Probable cytochrome P450 4p3 (Cyp4p3), Drosophila melanogaster

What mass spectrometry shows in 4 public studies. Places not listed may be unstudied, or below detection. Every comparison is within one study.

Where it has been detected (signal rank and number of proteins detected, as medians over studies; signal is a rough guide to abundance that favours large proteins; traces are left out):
- male accessory gland [rank 480 of 1500 (1 study)]
- testis [rank 2800 of 5700 (1 study)]
- prepupa [rank 3400 of 6900 (1 study)]
- larva [rank 3100 of 5000 (1 study)]

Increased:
- fat body of third instar Drosophila melanogaster larvae | POLγ exonuclease-deficient mtDNA mutator vs tamas wild-type control | 2.6x (n=4)
- Drosophila melanogaster prepupae | Lsp2 knockdown vs control | 1.7x (n=6)